Title: Protein FAM76B (Fam76b) in Rattus norvegicus

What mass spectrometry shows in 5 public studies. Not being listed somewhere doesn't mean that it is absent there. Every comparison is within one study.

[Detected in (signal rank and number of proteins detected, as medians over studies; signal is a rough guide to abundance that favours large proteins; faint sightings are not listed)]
INS-1E cells — rank 2800 of 10000 (1 study)
R28 cells — rank 2600 of 4200 (1 study)
bone marrow mesenchymal stromal cells — rank 4400 of 7300 (1 study)
glomerulus — rank 4100 of 6200 (1 study)

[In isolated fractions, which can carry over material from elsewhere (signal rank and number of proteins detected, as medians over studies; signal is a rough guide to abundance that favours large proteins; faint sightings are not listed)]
INS-1E cells, membranes — rank 1400 of 9300 (1 study)
INS-1E cells, nucleus — rank 1900 of 9300 (1 study)

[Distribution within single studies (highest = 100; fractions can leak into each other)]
fractions of INS-1E cells: membranes 100, nucleus 74, whole 37, cytoplasm 11

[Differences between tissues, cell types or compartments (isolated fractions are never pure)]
cytoplasm vs total lysate [Rattus norvegicus INS-1E cells]: 5-fold lower (n=3)
membrane fraction vs total lysate [Rattus norvegicus INS-1E cells]: 2.1-fold higher (n=3)
nucleus vs total lysate [Rattus norvegicus INS-1E cells]: 1.9-fold higher (n=3)

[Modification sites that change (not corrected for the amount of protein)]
S160 phosphorylation (D3Z8B9): DNP vs untreated [differentiated rat L6 myotubes]: 4.7-fold higher (n=4)
S160 phosphorylation (D3Z8B9): aripiprazole vs untreated [differentiated rat L6 myotubes]: 3.8-fold higher (n=4)